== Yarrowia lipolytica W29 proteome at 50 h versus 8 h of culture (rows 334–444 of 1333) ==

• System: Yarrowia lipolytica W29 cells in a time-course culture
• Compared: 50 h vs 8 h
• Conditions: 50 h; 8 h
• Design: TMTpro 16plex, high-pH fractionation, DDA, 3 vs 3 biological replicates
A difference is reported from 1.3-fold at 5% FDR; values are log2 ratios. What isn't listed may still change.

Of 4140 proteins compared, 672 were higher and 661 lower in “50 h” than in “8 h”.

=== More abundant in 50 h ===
YALI_ATCC20460_E006070.1 (Note:Protein of unknown function): +1.0, 3/3 agree; YALI_ATCC20460_A005910.1 (Note:Similar to PTM1 Membrane protein PTM1 (Saccharomyces cerevisiae (strain YJM789))): +1.0, 3/3 agree; YALI_ATCC20460_F011320.1 (Note:Similar to SCO3172 Baeyer-Villiger monooxygenase (Streptomyces coelicolor (strain ATCC BAA-471 / A3(2) / M145))): +1.0, 2/2 agree; YALI_ATCC20460_E012330.1 (Note:Similar to GUP1 Membrane-bound O-acyltransferase GUP1 (Candida tropicalis)): +1.0, 3/3 agree; YALI_ATCC20460_D001480.1 (Note:Protein of unknown function): +1.0, 3/3 agree; YALI_ATCC20460_E001610.1 (Note:Protein of unknown function): +0.9, 3/3 agree; YALI_ATCC20460_F010170.1 (Note:Protein of unknown function): +0.9, 3/3 agree; YALI_ATCC20460_F005240.1 (Note:Similar to HSP78 Heat shock protein 78, mitochondrial (Candida albicans (strain SC5314 / ATCC MYA-2876))): +0.9, 3/3 agree; YALI_ATCC20460_E010320.1 (Note:Protein of unknown function): +0.9, 3/3 agree; YALI_ATCC20460_D000680.1 (Note:Similar to SPS19 Peroxisomal 2,4-dienoyl-CoA reductase SPS19 [(3E)-enoyl-CoA-producing] (Saccharomyces cerevisiae (strain ATCC 204508 / S288c))): +0.9, 2/2 agree; YALI_ATCC20460_E013130.1 (Note:Similar to SPCC1672.09 Probable lipase C1672.09 (Schizosaccharomyces pombe (strain 972 / ATCC 24843))): +0.9, 3/3 agree; YALI_ATCC20460_A000790.1 (Note:Protein of unknown function): +0.9, 3/3 agree; YALI_ATCC20460_E008450.1 (Note:Similar to urg2 Putative uracil phosphoribosyltransferase urg2 (Schizosaccharomyces pombe (strain 972 / ATCC 24843))): +0.9, 3/3 agree; YALI_ATCC20460_D002360.1 (Note:Similar to fabG 3-oxoacyl-[acyl-carrier-protein] reductase FabG (Chlamydia trachomatis serovar D (strain ATCC VR-885 / DSM 19411 / UW-3/Cx))): +0.9, 3/3 agree; YALI_ATCC20460_D007940.1 (Note:Protein of unknown function): +0.9, 3/3 agree.
YALI_ATCC20460_F000950.1 (Note:Similar to ERV29 ER-derived vesicles protein ERV29 (Saccharomyces cerevisiae (strain ATCC 204508 / S288c))): +0.9, 3/3 agree; YALI_ATCC20460_F005460.1 (Note:Similar to AF_1420 Uncharacterized protein AF_1420 (Archaeoglobus fulgidus (strain ATCC 49558 / DSM 4304 / JCM 9628 / NBRC 100126 / VC-16))): +0.9, 3/3 agree; YALI_ATCC20460_E002500.1 (Note:Similar to NDB3 External alternative NAD(P)H-ubiquinone oxidoreductase B3, mitochondrial (Arabidopsis thaliana)): +0.9, 3/3 agree; YALI_ATCC20460_C002420.1 (Note:Similar to YLR326W Uncharacterized membrane protein YLR326W (Saccharomyces cerevisiae (strain ATCC 204508 / S288c))): +0.9, 2/2 agree; NDH2 (Note:Similar to NDH2 External alternative NADH-ubiquinone oxidoreductase, mitochondrial (Yarrowia lipolytica (strain CLIB 122 / E 150))): +0.9, 3/3 agree; YALI_ATCC20460_E003650.1 (Note:Similar to dad-1 Dolichyl-diphosphooligosaccharide--protein glycosyltransferase subunit dad-1 (Caenorhabditis elegans)): +0.9, 3/3 agree; YALI_ATCC20460_F006390.1 (Note:Similar to NAT2 Putative N-terminal acetyltransferase 2 (Saccharomyces cerevisiae (strain ATCC 204508 / S288c))): +0.9, 3/3 agree; ATG27 (Note:Similar to ATG27 Autophagy-related protein 27 (Yarrowia lipolytica (strain CLIB 122 / E 150))): +0.9, 3/3 agree; RNY1 (Note:Similar to RNY1 Ribonuclease T2-like (Yarrowia lipolytica (strain CLIB 122 / E 150))): +0.9, 3/3 agree; YALI_ATCC20460_D003280.1 (Note:Protein of unknown function): +0.9, 3/3 agree; YALI_ATCC20460_C004220.1 (Note:Similar to VTC2 Vacuolar transporter chaperone complex subunit 2 (Saccharomyces cerevisiae (strain ATCC 204508 / S288c))): +0.9, 3/3 agree; YALI_ATCC20460_D007730.1 (Note:Similar to tvp38 Golgi apparatus membrane protein tvp38 (Sclerotinia sclerotiorum (strain ATCC 18683 / 1980 / Ss-1))): +0.9, 3/3 agree; YALI_ATCC20460_B001250.1 (Note:Similar to SPBPB21E7.04c Probable catechol O-methyltransferase 2 (Schizosaccharomyces pombe (strain 972 / ATCC 24843))): +0.9, 3/3 agree; YALI_ATCC20460_E005940.1 (Note:Similar to SPS19 Peroxisomal 2,4-dienoyl-CoA reductase SPS19 [(3E)-enoyl-CoA-producing] (Saccharomyces cerevisiae (strain ATCC 204508 / S288c))): +0.9, 3/3 agree; YALI_ATCC20460_F010700.1 (Note:Protein of unknown function): +0.9, 3/3 agree.
YALI_ATCC20460_B000720.1 (Note:Similar to TDA4 Topoisomerase I damage affected protein 4 (Saccharomyces cerevisiae (strain ATCC 204508 / S288c))): +0.9, 3/3 agree; YALI_ATCC20460_F007990.1 (Note:Protein of unknown function): +0.9, 3/3 agree; YALI_ATCC20460_E000200.1 (Note:Similar to ALD4 Potassium-activated aldehyde dehydrogenase, mitochondrial (Saccharomyces cerevisiae (strain ATCC 204508 / S288c))): +0.9, 3/3 agree; YALI_ATCC20460_E007120.1 (Note:Similar to SUR2 Sphingolipid C4-hydroxylase SUR2 (Saccharomyces cerevisiae (strain ATCC 204508 / S288c))): +0.9, 3/3 agree; YALI_ATCC20460_E013740.1 (Note:Protein of unknown function): +0.9, 3/3 agree; YALI_ATCC20460_A001110.1 (Note:Similar to syb1 Synaptobrevin homolog 1 (Schizosaccharomyces pombe (strain 972 / ATCC 24843))): +0.9, 3/3 agree; YALI_ATCC20460_A002750.1 (Note:Similar to SIP3 Membrane-anchored lipid-binding protein SIP3 (Saccharomyces cerevisiae (strain ATCC 204508 / S288c))): +0.9, 3/3 agree; YALI_ATCC20460_C003980.1 (Note:Protein of unknown function): +0.9, 3/3 agree; YALI_ATCC20460_F008470.1 (Note:Similar to atrD ABC multidrug transporter atrD (Emericella nidulans)): +0.9, 3/3 agree; YALI_ATCC20460_E012610.1 (Note:Similar to PPZ1 Serine/threonine-protein phosphatase PP-Z1 (Saccharomyces cerevisiae (strain ATCC 204508 / S288c))): +0.9, 3/3 agree; YALI_ATCC20460_F009390.1 (Note:Protein of unknown function): +0.9, 3/3 agree; AAC1 (Note:Similar to PET9 ADP,ATP carrier protein 2 (Saccharomyces cerevisiae (strain ATCC 204508 / S288c))): +0.9, 3/3 agree; SAC1 (Note:Similar to SAC1 Phosphatidylinositol-3-phosphatase SAC1 (Saccharomyces cerevisiae (strain ATCC 204508 / S288c))): +0.9, 3/3 agree; YALI_ATCC20460_F005400.1 (Note:Protein of unknown function): +0.9, 3/3 agree; YALI_ATCC20460_E009440.1 (Note:Similar to SCO1 Protein SCO1, mitochondrial (Saccharomyces cerevisiae (strain ATCC 204508 / S288c))): +0.9, 3/3 agree.
YALI_ATCC20460_D009210.1 (Note:Similar to YBR287W Uncharacterized transporter YBR287W (Saccharomyces cerevisiae (strain ATCC 204508 / S288c))): +0.9, 3/3 agree; YALI_ATCC20460_C008640.1 (Note:Protein of unknown function): +0.9, 3/3 agree; YALI_ATCC20460_F012330.1 (Note:Similar to ish1 Stress response protein ish1 (Schizosaccharomyces pombe (strain 972 / ATCC 24843))): +0.9, 3/3 agree; YALI_ATCC20460_B008850.1 (Note:Protein of unknown function): +0.9, 3/3 agree; YALI_ATCC20460_B005820.1 (Note:Similar to nrk1 Nicotinamide riboside kinase (Schizosaccharomyces pombe (strain 972 / ATCC 24843))): +0.9, 3/3 agree; YALI_ATCC20460_E012930.1 (Note:Similar to SMPD1 Sphingomyelin phosphodiesterase (Homo sapiens)): +0.9, 3/3 agree; YALI_ATCC20460_D011320.1 (Note:Similar to vas2 AP-1 complex subunit sigma-1 (Schizosaccharomyces pombe (strain 972 / ATCC 24843))): +0.9, 3/3 agree; YALI_ATCC20460_C003770.1 (Note:Protein of unknown function): +0.9, 3/3 agree; YALI_ATCC20460_F010820.1 (Note:Similar to phoA Acid phosphatase (Aspergillus fumigatus (strain ATCC MYA-4609 / CBS 101355 / FGSC A1100 / Af293))): +0.9, 3/3 agree; YALI_ATCC20460_D009810.1 (Note:Protein of unknown function): +0.9, 3/3 agree; YALI_ATCC20460_E005410.1 (Note:Protein of unknown function): +0.9, 3/3 agree.

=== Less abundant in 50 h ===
PEX19 (Note:Similar to prx-19 Putative peroxisomal biogenesis factor 19 (Caenorhabditis elegans)): -1.0, 3/3 agree; YALI_ATCC20460_C000250.1 (Note:Protein of unknown function): -1.0, 3/3 agree; YALI_ATCC20460_B002160.1 (Note:Similar to HSP10 10 kDa heat shock protein, mitochondrial (Saccharomyces cerevisiae (strain ATCC 204508 / S288c))): -1.0, 3/3 agree; YALI_ATCC20460_D002840.1 (Note:Similar to TMA46 Translation machinery-associated protein 46 (Saccharomyces cerevisiae (strain ATCC 204508 / S288c))): -1.0, 3/3 agree; YALI_ATCC20460_D008170.1 (Note:Protein of unknown function): -1.0, 3/3 agree; YALI_ATCC20460_E007770.1 (Note:Similar to tesB Acyl-CoA thioesterase 2 (Escherichia coli O157:H7)): -1.0, 3/3 agree; YALI_ATCC20460_A001950.1 (Note:Protein of unknown function): -1.0, 3/3 agree; LSM3 (Note:Similar to lsm3 Probable U6 snRNA-associated Sm-like protein LSm3 (Schizosaccharomyces pombe (strain 972 / ATCC 24843))): -1.0, 3/3 agree; YALI_ATCC20460_D000530.1 (Note:Similar to BAT1 Branched-chain-amino-acid aminotransferase, mitochondrial (Saccharomyces cerevisiae (strain ATCC 204508 / S288c))): -1.0, 3/3 agree; YALI_ATCC20460_D009430.1 (Note:Similar to MRPL25 Large ribosomal subunit protein mL59 (Saccharomyces cerevisiae (strain ATCC 204508 / S288c))): -1.0, 3/3 agree; YALI_ATCC20460_B005510.1 (Note:Similar to L-sorbose 1-dehydrogenase (Gluconobacter oxydans)): -1.0, 3/3 agree; PAY32 (Note:Similar to PAY32 Peroxisomal targeting signal receptor (Yarrowia lipolytica (strain CLIB 122 / E 150))): -1.0, 3/3 agree; YALI_ATCC20460_B001960.1 (Note:Similar to LAP1 Leucine aminopeptidase 1 (Leptosphaeria maculans (strain JN3 / isolate v23.1.3 / race Av1-4-5-6-7-8))): -1.0, 3/3 agree; YALI_ATCC20460_B008830.1 (Note:Similar to vgl1 Vigilin 1 (Schizosaccharomyces pombe (strain 972 / ATCC 24843))): -1.0, 3/3 agree; YALI_ATCC20460_B009150.1 (Note:Similar to aciA Formate dehydrogenase (Emericella nidulans (strain FGSC A4 / ATCC 38163 / CBS 112.46 / NRRL 194 / M139))): -1.0, 3/3 agree; GPD1 (Note:Similar to GPD1 Glycerol-3-phosphate dehydrogenase): -1.0, 3/3 agree; YALI_ATCC20460_C000280.1: -1.0, 3/3 agree; YALI_ATCC20460_C006230.1 (Note:Similar to psoE Glutathione S-transferase psoE (Aspergillus fumigatus (strain ATCC MYA-4609 / CBS 101355 / FGSC A1100 / Af293))): -1.0, 3/3 agree; ERG6 (Note:Similar to ERG6 Sterol 24-C-methyltransferase (Yarrowia lipolytica (strain CLIB 122 / E 150))): -1.0, 3/3 agree; YALI_ATCC20460_A004800.1 (Note:Similar to gar1 D-galacturonate reductase (Hypocrea jecorina)): -1.0, 3/3 agree.
YALI_ATCC20460_D009560.1: -1.0, 3/3 agree; CLU1 (Note:Similar to CLU1 Clustered mitochondria protein homolog (Yarrowia lipolytica (strain CLIB 122 / E 150))): -1.0, 3/3 agree; UBC2 (Note:Similar to UBC2 Ubiquitin-conjugating enzyme E2 2 (Yarrowia lipolytica (strain CLIB 122 / E 150))): -1.0, 3/3 agree; YALI_ATCC20460_E004540.1 (Note:Similar to klp9 Kinesin-like motor protein 9 (Schizosaccharomyces pombe (strain 972 / ATCC 24843))): -1.0, 3/3 agree; YALI_ATCC20460_B004170.1 (Note:Protein of unknown function): -1.0, 3/3 agree; YALI_ATCC20460_F003330.1 (Note:Similar to PRD1 Saccharolysin (Saccharomyces cerevisiae (strain ATCC 204508 / S288c))): -1.0, 3/3 agree; YALI_ATCC20460_D007880.1 (Note:Protein of unknown function): -1.0, 3/3 agree; YALI_ATCC20460_F007940.1 (Note:Protein of unknown function): -1.0, 2/2 agree; YALI_ATCC20460_C005840.1 (Note:Protein of unknown function): -1.0, 3/3 agree; YALI_ATCC20460_C006960.1 (Note:Similar to AO-I Copper amine oxidase 1 (Aspergillus niger)): -1.0, 3/3 agree; YALI_ATCC20460_D006410.1 (Note:Similar to SPBC215.06c UPF0743 protein C215.06c (Schizosaccharomyces pombe (strain 972 / ATCC 24843))): -1.0, 3/3 agree; YALI_ATCC20460_E009460.1 (Note:Similar to MCI4 NADH dehydrogenase [ubiquinone] 1 alpha subcomplex subunit MCI4 (Candida albicans (strain SC5314 / ATCC MYA-2876))): -1.0, 3/3 agree; YALI_ATCC20460_E008710.1 (Note:Similar to RPL26B Large ribosomal subunit protein uL24B (Saccharomyces cerevisiae (strain ATCC 204508 / S288c))): -1.0, 3/3 agree; YALI_ATCC20460_F004660.1 (Note:Similar to RPS13 Small ribosomal subunit protein uS15 (Candida albicans (strain SC5314 / ATCC MYA-2876))): -0.9, 3/3 agree; YALI_ATCC20460_D001610.1 (Note:Similar to gar1 D-galacturonate reductase (Hypocrea jecorina)): -0.9, 2/2 agree; RPS4 (Note:Similar to RPS4 Small ribosomal subunit protein eS4 (Yarrowia lipolytica (strain CLIB 122 / E 150))): -0.9, 3/3 agree; YALI_ATCC20460_F002530.1 (Note:Similar to CYS3 Cystathionine gamma-lyase (Saccharomyces cerevisiae (strain ATCC 204508 / S288c))): -0.9, 3/3 agree; YALI_ATCC20460_A000040.1 (Note:Similar to SSB1 Ribosome-associated molecular chaperone SSB1 (Candida albicans (strain WO-1))): -0.9, 3/3 agree; YALI_ATCC20460_D005250.1 (Note:Similar to Hao1 2-Hydroxyacid oxidase 1 (Rattus norvegicus)): -0.9, 3/3 agree; N7BM (Note:Similar to N7BM NADH dehydrogenase [ubiquinone] 1 alpha subcomplex subunit N7BM (Yarrowia lipolytica (strain CLIB 122 / E 150))): -0.9, 3/3 agree.
YALI_ATCC20460_F010480.1 (Note:Similar to RPS8A Small ribosomal subunit protein eS8A (Saccharomyces cerevisiae (strain ATCC 204508 / S288c))): -0.9, 3/3 agree; YALI_ATCC20460_E001010.1 (Note:Similar to DSK2 Ubiquitin domain-containing protein DSK2 (Saccharomyces cerevisiae (strain ATCC 204508 / S288c))): -0.9, 3/3 agree; YALI_ATCC20460_E006900.1 (Note:Similar to XPT1 Xanthine phosphoribosyltransferase 1 (Saccharomyces cerevisiae (strain ATCC 204508 / S288c))): -0.9, 3/3 agree; HCR1 (Note:Similar to HCR1 Eukaryotic translation initiation factor 3 subunit J (Yarrowia lipolytica (strain CLIB 122 / E 150))): -0.9, 3/3 agree; YALI_ATCC20460_D004920.1 (Note:Similar to BUD4 Bud site selection protein BUD4 (Candida albicans (strain SC5314 / ATCC MYA-2876))): -0.9, 3/3 agree; YALI_ATCC20460_F010590.1 (Note:Similar to YKL069W Free methionine-R-sulfoxide reductase (Saccharomyces cerevisiae (strain ATCC 204508 / S288c))): -0.9, 3/3 agree; YALI_ATCC20460_E006880.1 (Note:Similar to COX12 Cytochrome c oxidase subunit 12, mitochondrial (Saccharomyces cerevisiae (strain ATCC 204508 / S288c))): -0.9, 3/3 agree; YALI_ATCC20460_F008930.1 (Note:Similar to TIF11 Eukaryotic translation initiation factor 1A (Saccharomyces cerevisiae (strain ATCC 204508 / S288c))): -0.9, 3/3 agree; YALI_ATCC20460_D004350.1 (Note:Similar to YMR315W Uncharacterized protein YMR315W (Saccharomyces cerevisiae (strain ATCC 204508 / S288c))): -0.9, 3/3 agree; YALI_ATCC20460_B004790.1 (Note:Similar to rna1 Ran GTPase-activating protein 1 (Schizosaccharomyces pombe (strain 972 / ATCC 24843))): -0.9, 3/3 agree; YALI_ATCC20460_D001270.1 (Note:Similar to ILV5 Ketol-acid reductoisomerase, mitochondrial (Saccharomyces cerevisiae (strain ATCC 204508 / S288c))): -0.9, 3/3 agree; CCS1 (Note:Similar to CCS1 Superoxide dismutase 1 copper chaperone (Yarrowia lipolytica (strain CLIB 122 / E 150))): -0.9, 3/3 agree; YALI_ATCC20460_E007600.1 (Note:Similar to aq_928 Uncharacterized protein aq_928 (Aquifex aeolicus (strain VF5))): -0.9, 3/3 agree; YALI_ATCC20460_E002990.1 (Note:Similar to NCL1 Multisite-specific tRNA:(cytosine-C(5))-methyltransferase (Saccharomyces cerevisiae (strain ATCC 204508 / S288c))): -0.9, 3/3 agree; YALI_ATCC20460_C003840.1 (Note:Similar to sgt12 Heat-shock protein cognate (HSC) co-chaperone sgt12 (Aspergillus fumigatus (strain ATCC MYA-4609 / CBS 101355 / FGSC A1100 / Af293))): -0.9, 3/3 agree.